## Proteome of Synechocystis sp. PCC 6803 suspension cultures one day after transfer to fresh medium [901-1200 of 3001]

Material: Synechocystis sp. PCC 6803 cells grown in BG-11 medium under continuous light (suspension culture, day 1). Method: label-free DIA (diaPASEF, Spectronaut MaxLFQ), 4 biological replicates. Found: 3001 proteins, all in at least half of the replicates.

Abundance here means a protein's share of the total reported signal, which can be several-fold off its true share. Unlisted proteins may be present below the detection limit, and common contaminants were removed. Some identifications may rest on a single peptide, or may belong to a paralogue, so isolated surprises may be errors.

| rank | symbol | protein name | abundance (ppm) |
| --- | --- | --- | --- |
| 901 | aroB | 3-dehydroquinate synthase | 200 |
| 902 | cysS | Cysteine--tRNA ligase | 200 |
| 903 | slr0484 | histidine kinase | 200 |
| 904 | ctaD | Cytochrome c oxidase subunit 1 | 200 |
| 905 | sll0497 | Sll0497 protein | 200 |
| 906 | hoxF | Hydrogenase subunit | 200 |
| 907 | ispF | 2-C-methyl-D-erythritol 2,4-cyclodiphosphate synthase | 200 |
| 908 | ssr2061 | Probable glutaredoxin ssr2061 | 200 |
| 909 | hdrB | Heterodisulfide reductase subunit B | 200 |
| 910 | sll0413 | Sll0413 protein | 200 |
| 911 | thrB | Homoserine kinase | 200 |
| 912 | rpaA | DNA-binding dual master transcriptional regulator RpaA | 190 |
| 913 | sll0672 | Cation-transporting ATPase E1-E2 ATPase | 190 |
| 914 | mutM | Formamidopyrimidine-DNA glycosylase | 190 |
| 915 | slr1143 | Slr1143 protein | 190 |
| 916 | bcp | thioredoxin-dependent peroxiredoxin | 190 |
| 917 | sll0493 | Sll0493 protein | 190 |
| 918 | sll7087 | CRISPR type III-associated protein domain-containing protein | 190 |
| 919 | rpsO | Small ribosomal subunit protein uS15 | 190 |
| 920 | ssl2009 | Thylakoid membrane protein ssl2009 | 190 |
| 921 | pyrD | Dihydroorotate dehydrogenase (quinone) | 190 |
| 922 | aroK | Shikimate kinase | 190 |
| 923 | sll1369 | Sll1369 protein | 190 |
| 924 | slr7012 | Slr7012 protein | 190 |
| 925 | chlM | Magnesium-protoporphyrin O-methyltransferase | 190 |
| 926 | sll0023 | Sll0023 protein | 190 |
| 927 | tyrS | Tyrosine--tRNA ligase | 190 |
| 928 | slr2048 | Slr2048 protein | 190 |
| 929 | slr0376 | Slr0376 protein | 190 |
| 930 | slr1712 | Slr1712 protein | 190 |
| 931 | deoC | Deoxyribose-phosphate aldolase | 190 |
| 932 | stpA | Glucosylglycerol-phosphate phosphatase | 190 |
| 933 | spoIID | Sporulation protein SpoIID | 190 |
| 934 | hlyB | HlyB family | 190 |
| 935 | hisS | Histidine--tRNA ligase | 190 |
| 936 | sll0443 | Sll0443 protein | 190 |
| 937 | morR | MorR protein | 190 |
| 938 | ssr0693 | Ssr0693 protein | 190 |
| 939 | gcvP | Glycine dehydrogenase (decarboxylating) | 190 |
| 940 | pfkA1 | ATP-dependent 6-phosphofructokinase 1 | 190 |
| 941 | slr0651 | Slr0651 protein | 180 |
| 942 | slr0586 | Slr0586 protein | 180 |
| 943 | sll0752 | Sll0752 protein | 180 |
| 944 | ndhD3 | NADH dehydrogenase subunit 4 | 180 |
| 945 | sll0640 | Uncharacterized transporter sll0640 | 180 |
| 946 | sll1940 | Sll1940 protein | 180 |
| 947 | hisG | ATP phosphoribosyltransferase | 180 |
| 948 | rfbG | CDP-glucose-4,6-dehydratase | 180 |
| 949 | slr0782 | L-amino acid dehydrogenase | 180 |
| 950 | slr0635 | Slr0635 protein | 180 |
| 951 | slr1260 | Slr1260 protein | 180 |
| 952 | sll1542 | Sll1542 protein | 180 |
| 953 | ssr1853 | Ssr1853 protein | 180 |
| 954 | srrA | SrrA | 180 |
| 955 | rplV | Large ribosomal subunit protein uL22 | 180 |
| 956 | sll0596 | Sll0596 protein | 180 |
| 957 | cpcF | Phycocyanin alpha phycocyanobilin lyase CpcF | 180 |
| 958 | sll0645 | Sll0645 protein | 180 |
| 959 | frmA | S-(hydroxymethyl)glutathione dehydrogenase | 180 |
| 960 | phaC | Poly(3-hydroxyalkanoate) polymerase subunit PhaC | 180 |
| 961 | fmt | Methionyl-tRNA formyltransferase | 180 |
| 962 | sll0043 | histidine kinase | 180 |
| 963 | slr0565 | Slr0565 protein | 180 |
| 964 | slr1071 | Slr1071 protein | 180 |
| 965 | sll0816 | Uncharacterized oxidoreductase sll0816 | 180 |
| 966 | slr1541 | Slr1541 protein | 170 |
| 967 | slr1208 | Short-chain alcohol dehydrogenase family | 170 |
| 968 | sll1537 | Sll1537 protein | 170 |
| 969 | slr1693 | PatA subfamily | 170 |
| 970 | slr1931 | Slr1931 protein | 170 |
| 971 | slr0765 | Slr0765 protein | 170 |
| 972 | sll1895 | Uncharacterized protein sll1895 | 170 |
| 973 | slr0420 | Slr0420 protein | 170 |
| 974 | sll1272 | Sll1272 protein | 170 |
| 975 | ycf23 | Ycf23 protein | 170 |
| 976 | slr0591 | Ribonucleoside-diphosphate reductase subunit beta | 170 |
| 977 | sll1618 | Sll1618 protein | 170 |
| 978 | sll0274 | Sll0274 protein | 170 |
| 979 | sll1020 | Sll1020 protein | 170 |
| 980 | slr0937 | Slr0937 protein | 170 |
| 981 | purK | N5-carboxyaminoimidazole ribonucleotide synthase | 170 |
| 982 | slr0929 | Slr0929 protein | 170 |
| 983 | sll0318 | Sll0318 protein | 170 |
| 984 | slr2047 | PhoH-like protein | 170 |
| 985 | cydA | Cytochrome oxidase d subunit I | 170 |
| 986 | ssl1533 | Ssl1533 protein | 170 |
| 987 | ssl5113 | Uncharacterized protein | 170 |
| 988 | slr1207 | Slr1207 protein | 170 |
| 989 | slr7060 | Slr7060 protein | 170 |
| 990 | fecE | Iron(III) dicitrate transport system permease protein FecE | 170 |
| 991 | slr0658 | Slr0658 protein | 170 |
| 992 | sll1967 | Uncharacterized RNA methyltransferase sll1967 | 170 |
| 993 | hoxH | Hydrogenase large subunit | 170 |
| 994 | sll0394 | Sll0394 protein | 170 |
| 995 | sll7090 | Uncharacterized protein | 170 |
| 996 | cefD | Isopenicillin N epimerase | 170 |
| 997 | slr1534 | Putative carboxypeptidase slr1534 | 170 |
| 998 | fumC | Fumarate hydratase class II | 170 |
| 999 | ligA | DNA ligase | 170 |
| 1000 | sfsA | Sugar fermentation stimulation protein homolog | 170 |
| 1001 | sll1399 | Sll1399 protein | 170 |
| 1002 | slr1195 | Slr1195 protein | 170 |
| 1003 | gdh | Glucose dehydrogenase | 170 |
| 1004 | slr2122 | Slr2122 protein | 160 |
| 1005 | slr1821 | Putative zinc metalloprotease slr1821 | 160 |
| 1006 | rfbM | mannose-1-phosphate guanylyltransferase | 160 |
| 1007 | slr1816 | Slr1816 protein | 160 |
| 1008 | slr1772 | Slr1772 protein | 160 |
| 1009 | ssr3188 | Ssr3188 protein | 160 |
| 1010 | sll0815 | Sll0815 protein | 160 |
| 1011 | slr1861 | Slr1861 protein | 160 |
| 1012 | sll1284 | Serine esterase | 160 |
| 1013 | slr1218 | Slr1218 protein | 160 |
| 1014 | suhB | Inositol-1-monophosphatase | 160 |
| 1015 | infA | Translation initiation factor IF-1 | 160 |
| 1016 | slr1753 | Slr1753 protein | 160 |
| 1017 | aroE | Shikimate dehydrogenase (NADP(+)) | 160 |
| 1018 | slr1353 | Uncharacterized protein slr1353 | 160 |
| 1019 | ssr2723 | Ssr2723 protein | 160 |
| 1020 | slr1073 | Slr1073 protein | 160 |
| 1021 | sll0007 | Sll0007 protein | 160 |
| 1022 | gatD | Lipid II isoglutaminyl synthase (glutamine-hydrolyzing) subunit GatD | 160 |
| 1023 | thiO/thiG | Bifunctional protein ThiO/ThiG | 160 |
| 1024 | sll0615 | GDT1-like protein sll0615 | 160 |
| 1025 | menG | 2-phytyl-1,4-naphtoquinone methyltransferase | 160 |
| 1026 | desC | sn-1 stearoyl-lipid 9-desaturase | 160 |
| 1027 | bvdR | Biliverdin reductase | 160 |
| 1028 | mgtE | Magnesium transporter MgtE | 160 |
| 1029 | cysQ | inositol-phosphate phosphatase | 160 |
| 1030 | slr1923 | Slr1923 protein | 160 |
| 1031 | slr0251 | ABC transporter | 160 |
| 1032 | sll1290 | Uncharacterized ribonuclease sll1290 | 160 |
| 1033 | sll5059 | histidine kinase | 160 |
| 1034 | thiE | Thiamine-phosphate synthase | 160 |
| 1035 | sll1041 | ABC transporter | 160 |
| 1036 | slr0427 | CinA-like protein | 160 |
| 1037 | sll0188 | Sll0188 protein | 160 |
| 1038 | slr1272 | Slr1272 protein | 160 |
| 1039 | txlA | Thiol:disulfide interchange protein TxlA homolog | 160 |
| 1040 | pntB | NAD(P) transhydrogenase subunit beta | 160 |
| 1041 | sll0069 | Sll0069 protein | 160 |
| 1042 | slr0806 | Slr0806 protein | 160 |
| 1043 | slr0990 | Slr0990 protein | 160 |
| 1044 | slr1826 | Slr1826 protein | 160 |
| 1045 | sll1555 | histidine kinase | 160 |
| 1046 | slr6016 | Slr6016 protein | 150 |
| 1047 | slr0262 | Slr0262 protein | 150 |
| 1048 | ssl3044 | Hydrogenase component | 150 |
| 1049 | slr0105 | Slr0105 protein | 150 |
| 1050 | slr1870 | Slr1870 protein | 150 |
| 1051 | slr1565 | Uncharacterized protein slr1565 | 150 |
| 1052 | sll1384 | Sll1384 protein | 150 |
| 1053 | slr0106 | Slr0106 protein | 150 |
| 1054 | slr0624 | UDP-N-acetylglucosamine 2-epimerase (non-hydrolyzing) | 150 |
| 1055 | slr0111 | Slr0111 protein | 150 |
| 1056 | lytB | Amidase enhancer | 150 |
| 1057 | slr1110 | Slr1110 protein | 150 |
| 1058 | slr0989 | Probable transcriptional regulatory protein slr0989 | 150 |
| 1059 | sll5033 | Sll5033 protein | 150 |
| 1060 | panC/cmk | Bifunctional pantoate ligase/cytidylate kinase | 150 |
| 1061 | ppk | Polyphosphate kinase | 150 |
| 1062 | braG | High-affinity branched-chain amino acid transport ATP-binding protein | 150 |
| 1063 | sll6093 | ParA family chromosome partitioning protein | 150 |
| 1064 | uppS | Isoprenyl transferase | 150 |
| 1065 | sll0034 | Sll0034 protein | 150 |
| 1066 | slr1098 | Slr1098 protein | 150 |
| 1067 | ank | Erythroid ankyrin | 150 |
| 1068 | slr0229 | Uncharacterized oxidoreductase slr0229 | 150 |
| 1069 | lpxC | UDP-3-O-acyl-N-acetylglucosamine deacetylase | 150 |
| 1070 | slr1717 | Uncharacterized protein slr1717 | 150 |
| 1071 | sll1927 | ABC transporter | 150 |
| 1072 | slr0613 | Slr0613 protein | 150 |
| 1073 | pmbA | PmbA protein | 150 |
| 1074 | sll1367 | Sll1367 protein | 150 |
| 1075 | ssr2067 | Ssr2067 protein | 150 |
| 1076 | slr0074 | Iron-sulfur cluster assembly SufBD family protein slr0074 | 150 |
| 1077 | bgl | beta-N-acetylhexosaminidase | 150 |
| 1078 | spkB | Serine/threonine-protein kinase B | 150 |
| 1079 | sll0216 | Sll0216 protein | 150 |
| 1080 | sll1107 | Sll1107 protein | 150 |
| 1081 | parC | DNA topoisomerase 4 subunit A | 150 |
| 1082 | slr0197 | phospholipase D | 150 |
| 1083 | sll0877 | Sll0877 protein | 140 |
| 1084 | sll1702 | Ycf51-like protein | 140 |
| 1085 | sll1879 | Ycf55-like protein | 140 |
| 1086 | ftsH1 | ATP-dependent zinc metalloprotease FtsH 1 | 140 |
| 1087 | hhoB | Putative serine protease HhoB | 140 |
| 1088 | sll0147 | Sll0147 protein | 140 |
| 1089 | sll0756 | Sll0756 protein | 140 |
| 1090 | sll0071 | Sll0071 protein | 140 |
| 1091 | ddpX | D-alanyl-D-alanine dipeptidase | 140 |
| 1092 | slr0818 | Slr0818 protein | 140 |
| 1093 | sll1388 | Universal stress protein Sll1388 | 140 |
| 1094 | sll1541 | Apocarotenoid-15,15'-oxygenase | 140 |
| 1095 | slr1397 | Slr1397 protein | 140 |
| 1096 | sll7062 | CRISPR system ring nuclease SSO1393-like domain-containing protein | 140 |
| 1097 | slr1177 | Slr1177 protein | 140 |
| 1098 | rimO | Ribosomal protein uS12 methylthiotransferase RimO | 140 |
| 1099 | gspF | General secretion pathway protein F | 140 |
| 1100 | uvrB | UvrABC system protein B | 140 |
| 1101 | livF | High-affinity branched-chain amino acid transport ATP-binding protein BraG | 140 |
| 1102 | trpC | Indole-3-glycerol phosphate synthase | 140 |
| 1103 | ppx | Exopolyphosphatase | 140 |
| 1104 | malK | Cytoplasmic membrane protein for maltose uptake | 140 |
| 1105 | ssl0438 | 50S ribosomal protein L12 honologue | 140 |
| 1106 | queF | NADPH-dependent 7-cyano-7-deazaguanine reductase | 140 |
| 1107 | slr1201 | Slr1201 protein | 140 |
| 1108 | slr0865 | Slr0865 protein | 140 |
| 1109 | ponA | Penicillin-binding protein 1A | 140 |
| 1110 | sll0886 | Sll0886 protein | 140 |
| 1111 | ssr3402 | Uncharacterized protein ssr3402 | 140 |
| 1112 | phaE | Poly(3-hydroxyalkanoate) polymerase subunit PhaE | 140 |
| 1113 | prmA | Ribosomal protein L11 methyltransferase | 140 |
| 1114 | thyX | Flavin-dependent thymidylate synthase | 140 |
| 1115 | sll0858 | Sll0858 protein | 140 |
| 1116 | sll0176 | Sll0176 protein | 140 |
| 1117 | sll1296 | histidine kinase | 140 |
| 1118 | sll1878 | ABC transporter | 140 |
| 1119 | slr1024 | Slr1024 protein | 140 |
| 1120 | psaM | Photosystem I reaction center subunit XII | 140 |
| 1121 | slr1043 | Slr1043 protein | 140 |
| 1122 | sll7044 | Sll7044 protein | 140 |
| 1123 | queC | 7-cyano-7-deazaguanine synthase | 140 |
| 1124 | glpD | Glycerol-3-phosphate dehydrogenase | 140 |
| 1125 | sll0066 | Sll0066 protein | 140 |
| 1126 | sll1387 | Sll1387 protein | 140 |
| 1127 | slr1610 | Slr1610 protein | 130 |
| 1128 | bioD | ATP-dependent dethiobiotin synthetase BioD | 130 |
| 1129 | slr0065 | Slr0065 protein | 130 |
| 1130 | rnc2 | Ribonuclease 3 2 | 130 |
| 1131 | slr2000 | Slr2000 protein | 130 |
| 1132 | slr2105 | Slr2105 protein | 130 |
| 1133 | ribBA | Riboflavin biosynthesis protein RibBA | 130 |
| 1134 | slr1915 | Slr1915 protein | 130 |
| 1135 | frp | Fluorescence recovery protein | 130 |
| 1136 | sll0230 | UPF0045 protein sll0230 | 130 |
| 1137 | sll0585 | Sll0585 protein | 130 |
| 1138 | sll1489 | Sll1489 protein | 130 |
| 1139 | slr1724 | Slr1724 protein | 130 |
| 1140 | crtB | 15-cis-phytoene synthase | 130 |
| 1141 | sll1532 | Sll1532 protein | 130 |
| 1142 | slr1362 | Slr1362 protein | 130 |
| 1143 | sll0630 | Sll0630 protein | 130 |
| 1144 | slr1603 | Slr1603 protein | 130 |
| 1145 | divK | Cell division response regulator DivK | 130 |
| 1146 | slr0863 | Metalloprotease slr0863 | 130 |
| 1147 | slr1507 | Slr1507 protein | 130 |
| 1148 | sll5048 | Sll5048 protein | 130 |
| 1149 | sll1825 | Aklaviketone reductase | 130 |
| 1150 | aroH | chorismate mutase | 130 |
| 1151 | kaiB1 | Circadian clock oscillator protein KaiB1 | 130 |
| 1152 | ndhD1 | NAD(P)H-quinone oxidoreductase chain 4-1 | 130 |
| 1153 | sll0396 | OmpR subfamily | 130 |
| 1154 | slr1648 | Slr1648 protein | 130 |
| 1155 | lepB2 | Probable signal peptidase I-2 | 130 |
| 1156 | der | GTPase Der | 130 |
| 1157 | MgdE | Monoglucosyldiacylglycerol epimerase | 130 |
| 1158 | slr1789 | Slr1789 protein | 130 |
| 1159 | sll1888 | Circadian input-output histidine kinase CikA | 130 |
| 1160 | sll0382 | Sll0382 protein | 130 |
| 1161 | slr0842 | Slr0842 protein | 130 |
| 1162 | ackA | Acetate kinase | 130 |
| 1163 | sll1254 | UPF0053 protein sll1254 | 130 |
| 1164 | slr1571 | Slr1571 protein | 130 |
| 1165 | kaiA | Circadian clock oscillator protein KaiA | 130 |
| 1166 | rfbA | Glucose-1-phosphate thymidylyltransferase | 130 |
| 1167 | slr0236 | Slr0236 protein | 130 |
| 1168 | slr0678 | Putative biopolymer transport protein ExbD | 130 |
| 1169 | sll0022 | Sll0022 protein | 130 |
| 1170 | slr1470 | Slr1470 protein | 130 |
| 1171 | slr5051 | Phosphomannomutase | 130 |
| 1172 | sll0376 | Sll0376 protein | 130 |
| 1173 | sll1004 | Sll1004 protein | 130 |
| 1174 | sll1466 | Sll1466 protein | 130 |
| 1175 | murQ | N-acetylmuramic acid 6-phosphate etherase | 130 |
| 1176 | preA | Prenyl transferase | 130 |
| 1177 | nadK2 | NAD kinase 2 | 130 |
| 1178 | slt | Soluble lytic transglycosylase | 130 |
| 1179 | sll0418 | 2-methyl-6-phytyl-1,4-hydroquinone methyltransferase | 120 |
| 1180 | mutS | DNA mismatch repair protein MutS | 120 |
| 1181 | corA | Magnesium transport protein CorA | 120 |
| 1182 | slr0971 | Slr0971 protein | 120 |
| 1183 | prfC | Peptide chain release factor 3 | 120 |
| 1184 | slr0619 | Slr0619 protein | 120 |
| 1185 | obg | GTPase Obg | 120 |
| 1186 | sll1673 | histidine kinase | 120 |
| 1187 | sll1956 | Sll1956 protein | 120 |
| 1188 | ssl6035 | Ssl6035 protein | 120 |
| 1189 | slr0773 | Slr0773 protein | 120 |
| 1190 | slr0667 | Slr0667 protein | 120 |
| 1191 | polA | DNA polymerase I | 120 |
| 1192 | slr1503 | Slr1503 protein | 120 |
| 1193 | slr1552 | Slr1552 protein | 120 |
| 1194 | slr0503 | Ycf66-like protein | 120 |
| 1195 | sll0981 | Sll0981 protein | 120 |
| 1196 | secE | Protein translocase subunit SecE | 120 |
| 1197 | sll1495 | Sll1495 protein | 120 |
| 1198 | sll0659 | Sll0659 protein | 120 |
| 1199 | slr0535 | Serine proteinase | 120 |
| 1200 | sll0854 | Sll0854 protein | 120 |